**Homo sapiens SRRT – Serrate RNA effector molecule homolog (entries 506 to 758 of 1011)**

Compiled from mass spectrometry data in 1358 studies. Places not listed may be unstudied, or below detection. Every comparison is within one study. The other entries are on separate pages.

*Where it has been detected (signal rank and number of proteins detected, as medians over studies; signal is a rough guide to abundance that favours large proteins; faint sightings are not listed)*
iPSC-derived endothelial cells | no. 1300 of 6700 (1 study)
ReN-derived astrocytes | no. 750 of 2300 (1 study)
143B cells | no. 1000 of 4500 (1 study)
placenta barrier model | no. 1300 of 7000 (1 study)
SUIT-2 cells | no. 750 of 2300 (2 studies, 680 to 810)
HK-2 cells | no. 1100 of 4600 (2 studies, 880 to 1300)
HEK293T cells (Homo sapiens with Human immunodeficiency virus 1) | no. 440 of 800 (1 study)
cultured adipocytes | no. 1200 of 6000 (1 study)
ACH-3P cells | no. 800 of 2600 (1 study)
iPSC-derived midbrain progenitor cells | no. 1300 of 6700 (1 study)
prefrontal cortex | no. 1500 of 8500 (1 study)
nasal epithelium ALI culture | no. 1000 of 4300 (1 study)
colorectal cancer organoids | no. 1300 of 6200 (3 studies, 820 to 1500)
CD4+ CAR-T cells | no. 1100 of 5100 (1 study)
H1944 cells | no. 820 of 2700 (1 study)
WM-266-4 cells | no. 790 of 2500 (1 study)
A431 cells | no. 1200 of 6200 (4 studies, 230 to 1300)
CHLA-266 cells | no. 840 of 2700 (1 study)
T47D cells | no. 1000 of 4300 (8 studies, middle half 470 to 1400)
H4 neuroglioma cells | no. 940 of 3500 (1 study)
iPSC-derived dopaminergic neurons | no. 1500 of 8800 (1 study)
vertebra bone marrow | no. 1200 of 5400 (1 study)
colon cancer cells | no. 1300 of 6100 (1 study)
liver metastasis | no. 1300 of 7000 (1 study)
H292 cells | no. 660 of 1700 (1 study)
HPDE cells | no. 810 of 2500 (1 study)
vertebra | no. 1200 of 5700 (1 study)
NIH:OVCAR-3 cells | no. 1100 of 4900 (1 study)
nasal epithelium ALI culture (Homo sapiens with Severe acute respiratory syndrome coronavirus 2) | no. 1100 of 4300 (1 study)
esophagus | no. 1200 of 5800 (3 studies, 890 to 1900)
BE(2)-C cells | no. 1200 of 5400 (2 studies, 1100 to 1300)
MDA-MB-436 cells | no. 660 of 1600 (1 study)
OVSAHO cells | no. 1200 of 5000 (1 study)
lung airway cells | no. 640 of 1500 (1 study)
pelvis | no. 1200 of 5400 (1 study)
Caki-1 cells | no. 880 of 2800 (2 studies, 820 to 940)
WPMY-1 cells | no. 930 of 3100 (1 study)
liver spheroids | no. 1300 of 5900 (1 study)
hCMEC/D3 cells | no. 1200 of 5500 (2 studies, 1200 to 1300)
U-87 MG cells | no. 1200 of 5200 (4 studies, 710 to 1600)
SK-MEL-239 cells | no. 1200 of 4700 (1 study)
thyroid gland | no. 1100 of 4100 (2 studies, 970 to 1200)
LPS141 cells | no. 1400 of 6600 (1 study)
nasal mucosa | no. 1100 of 4000 (1 study)
IMR-32 cells | no. 950 of 3200 (1 study)
MCF10A cells | no. 1100 of 4500 (10 studies, middle half 920 to 1200)
H1975 cells | no. 940 of 3000 (1 study)
head and neck squamous cell carcinoma tumor | no. 1600 of 9200 (1 study)
HPAC cells | no. 840 of 2400 (3 studies, 540 to 860)
blood neutrophils | no. 1100 of 3800 (9 studies, middle half 930 to 1100)
colorectal tumor | no. 1100 of 4000 (5 studies, 940 to 1500)
embryo | no. 600 of 1200 (1 study)
cardiac organoids | no. 1300 of 5200 (2 studies, 1100 to 1400)
colon goblet cells | no. 1400 of 6800 (1 study)
meibomian gland carcinoma cells | no. 1100 of 3800 (1 study)
BEAS-2B cells | no. 1300 of 5100 (2 studies, 970 to 1600)
NCI-H2030 cells | no. 1300 of 5600 (2 studies, 1100 to 1500)
RMG-1 cells | no. 890 of 2500 (1 study)
umbilical vein endothelial cells | no. 1100 of 4100 (6 studies, 870 to 1800)
synovial membrane | no. 1500 of 7000 (1 study)
CuFi-5 cells | no. 1100 of 3700 (1 study)
pancreatic ductal adenocarcinoma cells | no. 670 of 1400 (1 study)
colon | no. 1200 of 4400 (7 studies, 600 to 2100)
Capan-2 cells | no. 870 of 2400 (3 studies, 700 to 930)
pancreatic islets | no. 1200 of 4700 (3 studies, 920 to 1400)
lung | no. 1200 of 4700 (7 studies, 620 to 1800)
intestine | no. 900 of 2600 (1 study)
SK-N-BE(2)-C cells | no. 1200 of 4700 (1 study)
RT-112 cells | no. 910 of 2600 (2 studies, 520 to 1300)
pancreatic tumor epithelium | no. 1000 of 3200 (1 study)
ES-2 cells | no. 1300 of 4800 (1 study)
786-O cells | no. 780 of 1900 (2 studies, 730 to 830)
skeletal muscle organoids | no. 550 of 920 (1 study)
MCF7-TR cells | no. 1000 of 3100 (1 study)
esophageal epithelium | no. 910 of 2500 (1 study)
SU-DIPGXIII cells | no. 930 of 2600 (1 study)
IMR-90 cells | no. 1600 of 7500 (1 study)
bronchial epithelial cells (Homo sapiens with Severe acute respiratory syndrome coronavirus 2) | no. 1300 of 5400 (1 study)
olfactory mucosa | no. 1100 of 3300 (1 study)
UMRC-2 cells | no. 900 of 2400 (1 study)
PANC-1 and stellate cell co-culture | no. 860 of 2200 (1 study)
SaOS-2 cells | no. 1300 of 5400 (2 studies, 640 to 2100)
HGEK-16 gingival keratinocytes (Homo sapiens with Aggregatibacter aphrophilus) | no. 1100 of 3300 (1 study)
skull bone marrow | no. 1200 of 4300 (1 study)
C-33 A cells | no. 680 of 1400 (1 study)
iPSC-derived cardiomyocyte differentiation culture | no. 1200 of 4400 (1 study)
HGEK-16 gingival keratinocytes | no. 1000 of 3100 (1 study)
LN-18 cells | no. 880 of 2300 (1 study)
A1847 cells | no. 1200 of 4400 (1 study)
bronchial epithelial cells (Homo sapiens with Severe acute respiratory syndrome-related coronavirus) | no. 1400 of 5400 (1 study)
hTERT-BJ-5ta fibroblasts | no. 900 of 2300 (1 study)
THP-1 cells (Homo sapiens with Mycobacterium marinum) | no. 1000 of 3100 (1 study)
HMEC-1 cells | no. 1100 of 3300 (1 study)
coronary artery endothelial cells | no. 1300 of 4700 (3 studies, 650 to 1300)
maternal-fetal contact region | no. 650 of 1200 (1 study)
pancreatic β-like cell spheroids | no. 920 of 2400 (1 study)
monocyte-derived macrophages | no. 1400 of 5700 (7 studies, 1000 to 1900)
EGI-1 cells | no. 1400 of 5800 (1 study)
mature monocyte-derived dendritic cells (Homo sapiens with human herpesvirus 2) | no. 1200 of 3800 (1 study)
granulosa cells | no. 1200 of 4000 (4 studies, 890 to 1900)
B-ALL cells | no. 810 of 1800 (1 study)
Hs 766T cells | no. 930 of 2400 (2 studies, 910 to 960)
honeycomb cyst airway | no. 1100 of 3500 (1 study)
endometrial organoids | no. 620 of 1100 (1 study)
epithelial cells | no. 1000 of 2900 (1 study)
oral squamous cell carcinoma tissue | no. 790 of 1700 (1 study)
pheochromocytoma cells | no. 1200 of 3600 (1 study)
podocytes | no. 1000 of 2700 (2 studies, 950 to 1000)
hepatic stellate cells | no. 1600 of 6400 (1 study)
HGEK-16 gingival keratinocytes (Homo sapiens with Aggregatibacter actinomycetemcomitans) | no. 1100 of 3300 (1 study)
bronchial epithelial cells | no. 1300 of 4600 (2 studies, 1300 to 1400)
MUTZ-3 cells | no. 1300 of 4200 (1 study)
prostate tumor xenograft | no. 760 of 1500 (1 study)
pancreatic ductal adenocarcinoma xenograft (Homo sapiens with Mus musculus) | no. 1000 of 2800 (1 study)
HGEK-16 gingival keratinocytes (Homo sapiens with Aggregatibacter aphrophilus with Aggregatibacter actinomycetemcomitans) | no. 1100 of 3300 (1 study)
white matter | no. 1600 of 6900 (1 study)
Tig120 fibroblasts | no. 1200 of 3500 (1 study)
MKN cells | no. 940 of 2200 (1 study)
pancreatic tumor | no. 1400 of 5100 (4 studies, 1300 to 1600)
KURAMOCHI cells | no. 1400 of 5100 (1 study)
breast | no. 1500 of 5900 (3 studies, 530 to 1900)
HFF-1 cells | no. 1400 of 4700 (4 studies, 970 to 1800)
myotubes | no. 1200 of 3500 (2 studies, 670 to 1700)
CFPAC-1 cells | no. 940 of 2200 (2 studies, 930 to 940)
cortical neurons | no. 940 of 2200 (1 study)
exocrine pancreas | no. 1500 of 5800 (2 studies, 1500 to 1600)
kidney tubules | no. 1400 of 5000 (1 study)
lung tumor | no. 1400 of 4700 (5 studies, 1100 to 2700)
NUGC cells | no. 960 of 2200 (1 study)
PL45 cells | no. 1000 of 2500 (1 study)
HepaRG cells | no. 980 of 2300 (2 studies, 820 to 1100)
H226 cells | no. 1100 of 3100 (1 study)
monocyte-derived mature dendritic cells (Homo sapiens with Human alphaherpesvirus 2) | no. 1300 of 3900 (1 study)
synovial fibroblasts | no. 1300 of 4100 (2 studies, 960 to 1700)
oral squamous cell carcinoma | no. 1400 of 4600 (1 study)
patient-derived tumoroids | no. 1700 of 6600 (1 study)
colon submucosa/wall | no. 1100 of 3000 (1 study)
SiHa cells | no. 790 of 1400 (1 study)
iPSC-derived midbrain dopaminergic neurons | no. 1700 of 6800 (2 studies, 1500 to 2000)
bile duct | no. 1400 of 4600 (1 study)
air-liquid interface bronchial epithelial cultures (Homo sapiens with Rhinovirus C) | no. 930 of 1900 (1 study)
Patu-T cells | no. 1100 of 2800 (1 study)
HFE cells | no. 870 of 1700 (1 study)
monocyte-derived mature dendritic cells (Homo sapiens with Human alphaherpesvirus 1) | no. 1300 of 3900 (1 study)
dermal fibroblasts | no. 1600 of 5300 (10 studies, middle half 1100 to 1900)
lung microvascular endothelial cells | no. 1400 of 4600 (1 study)
adrenal gland | no. 1800 of 6900 (2 studies, 1600 to 2000)
bone marrow stromal stem cells | no. 1300 of 3700 (1 study)
hippocampal graft (Homo sapiens with Mus musculus) | no. 1900 of 7600 (1 study)
ileum | no. 1300 of 3500 (1 study)
monocyte-derived mature dendritic cells | no. 1400 of 3900 (1 study)
mature monocyte-derived dendritic cells | no. 1300 of 3800 (1 study)
intestinal organoid monolayers (Homo sapiens with microbial community) | no. 1700 of 6300 (1 study)
differentiated SH-SY5Y cells | no. 800 of 1300 (1 study)
SCaBER cells | no. 1600 of 5400 (1 study)
internal thoracic artery endothelial cells | no. 1200 of 3000 (1 study)
SNU-387 cells | no. 1800 of 6300 (2 studies, 1400 to 2100)
intestinal epithelial cell monolayers | no. 1600 of 5500 (1 study)
keratinocytes | no. 1400 of 4100 (6 studies, 970 to 1800)
cerebellum | no. 1400 of 3700 (4 studies, 1200 to 2300)
skull | no. 1600 of 5100 (1 study)
kidney cortex | no. 1500 of 4600 (2 studies, 1000 to 2000)
NCI-H292 cells | no. 1000 of 2000 (1 study)
pancreas | no. 1300 of 3600 (6 studies, 560 to 1500)
dental pulp stem cells | no. 1500 of 4400 (1 study)
jejunal enteroids | no. 1800 of 6700 (1 study)
skin-derived mast cells | no. 1400 of 4100 (1 study)
mature monocyte-derived dendritic cells (Homo sapiens with human herpesvirus 1) | no. 1400 of 3800 (1 study)
CD8+ T cell clones | no. 1200 of 2800 (1 study)
brain | no. 1600 of 5100 (3 studies, 1500 to 1900)
urinary bladder | no. 1500 of 4600 (1 study)
dermis | no. 1100 of 2500 (2 studies, 940 to 1400)
aortic smooth muscle cells | no. 1700 of 5300 (1 study)
3D bone model | no. 1300 of 3300 (1 study)
primary hepatocytes | no. 1700 of 5400 (2 studies, 1600 to 1700)
RCC4 cells | no. 1800 of 6300 (1 study)
epidermal keratinocytes | no. 1400 of 3400 (2 studies, 870 to 1800)
foreskin fibroblasts | no. 1300 of 3000 (3 studies, 710 to 1700)
bone marrow mesenchymal stromal cells | no. 1600 of 4800 (2 studies)
myoblasts | no. 1200 of 2700 (2 studies, 830 to 1600)
KGN cells | no. 1500 of 4100 (3 studies, 970 to 2100)
C3A cells | no. 1400 of 3400 (1 study)
QH cells | no. 1400 of 3500 (1 study)
neuroepithelial stem cells | no. 1400 of 3200 (1 study)
skin | no. 1400 of 3700 (7 studies, 880 to 2500)
skin fibroblasts | no. 1500 of 3900 (8 studies, middle half 1300 to 1600)
intervertebral disc | no. 890 of 1400 (1 study)
hepatic progenitor cells | no. 1400 of 3400 (1 study)
kidney | no. 1400 of 3600 (6 studies, 960 to 3000)
adipose-derived stem cells | no. 1400 of 3100 (1 study)
ascending colon | no. 1200 of 2300 (1 study)
Huh7 cells (Homo sapiens with Zika virus) | no. 1100 of 1800 (1 study)
coronary artery smooth muscle cells | no. 1500 of 3600 (2 studies, 1400 to 1600)
exocrine pancreas parenchyma | no. 1200 of 2500 (1 study)
jejunal enterocytes | no. 2000 of 6200 (1 study)
intrahepatic cholangiocarcinoma cell lines | no. 1300 of 2700 (1 study)
small airway | no. 1300 of 2600 (1 study)
Huh7 cells (Homo sapiens with Dengue virus) | no. 1100 of 1800 (1 study)
neutrophils | no. 1400 of 2900 (5 studies, 910 to 1500)
mesenchymal stem cells | no. 1800 of 4800 (4 studies, 1000 to 2400)
circulating osteoprogenitor cells | no. 1400 of 2900 (1 study)
colon mucosa | no. 1500 of 3300 (3 studies, 1300 to 1600)
liver | no. 1800 of 4700 (19 studies, middle half 1400 to 2100)
iPSC-derived macrophages | no. 1700 of 4500 (4 studies, 1300 to 2100)
anterior lens capsule | no. 1900 of 5500 (1 study)
intracellular in epithelial cells (Pseudomonas aeruginosa with Homo sapiens) | no. 1700 of 4200 (1 study)
brown adipocytes | no. 1400 of 3100 (1 study)
olfactory neuroepithelial cells | no. 1400 of 2900 (1 study)
prostate tumor orthograft (Homo sapiens with Mus musculus) | no. 1400 of 3000 (1 study)
skeletal muscle fibers | no. 1300 of 2400 (1 study)
gingival fibroblasts (Homo sapiens with Human alphaherpesvirus 1) | no. 1900 of 5200 (1 study)
hepatocytes | no. 1600 of 3500 (7 studies, 1300 to 2100)
melanoma tumor | no. 1400 of 2700 (1 study)
amniotic fluid cells | no. 1400 of 2700 (1 study)
placenta | no. 1400 of 2500 (1 study)
hepatocyte-like cells | no. 1500 of 3300 (1 study)
jejunal mucosa | no. 2200 of 6400 (1 study)
macrophages | no. 1600 of 3600 (2 studies, 1400 to 1900)
SUIT-2.028 cells | no. 1100 of 1700 (1 study)
microglia | no. 2300 of 7200 (1 study)
bronchoalveolar lavage fluid | no. 1900 of 4600 (1 study)
OCI cells | no. 1500 of 2900 (1 study)
pancreatic stroma | no. 1200 of 2000 (1 study)
teratoma | no. 1600 of 3400 (1 study)
right atrium | no. 2000 of 5200 (2 studies, 1700 to 2300)
skin organoid epidermis | no. 2300 of 7100 (1 study)
Huh7 cells (Homo sapiens with Poliovirus) | no. 1200 of 1800 (1 study)
MDA-MB-415 cells | no. 1800 of 4000 (1 study)
myoblasts (Homo sapiens with Zika virus) | no. 1600 of 3300 (1 study)
frontal cortex | no. 2100 of 5500 (2 studies, 1800 to 2400)
pancreatic stellate cells | no. 1800 of 4200 (1 study)
WI-38 cells | no. 1400 of 2500 (1 study)
alveolar type 2 epithelial cells | no. 1400 of 2600 (1 study)
mitral valve | no. 1600 of 3000 (1 study)
Purkinje cells | no. 1700 of 3400 (1 study)
monocytes (Homo sapiens with Zika virus) | no. 1500 of 2800 (1 study)
glioblastoma tumor | no. 1700 of 3100 (1 study)
blastocyst | no. 2300 of 5800 (1 study)
cardiac fibroblasts | no. 1700 of 3200 (2 studies, 1400 to 2000)
monocyte-derived dendritic cells | no. 1400 of 2100 (1 study)
bone marrow mesenchymal progenitor cells | no. 1800 of 3500 (1 study)
uterine fluid | no. 1500 of 2400 (1 study)
dentate gyrus | no. 2100 of 4900 (1 study)
heart left ventricle | no. 2500 of 6800 (2 studies, 1300 to 3700)
CA1 region of hippocampus | no. 2200 of 5300 (1 study)
trophectoderm stem cells | no. 1700 of 3000 (1 study)
MKN45 cells | no. 1500 of 2400 (1 study)
OE19 cells | no. 1800 of 3200 (1 study)
HFF-1 cells (Homo sapiens with Monkeypox virus) | no. 1700 of 3000 (1 study)
endometrium | no. 2000 of 4000 (1 study)
epidermis of skin equivalent | no. 1900 of 3700 (1 study)
entorhinal cortex | no. 2200 of 4800 (1 study)
hepatocyte spheroids | no. 1900 of 3400 (2 studies, 1600 to 2200)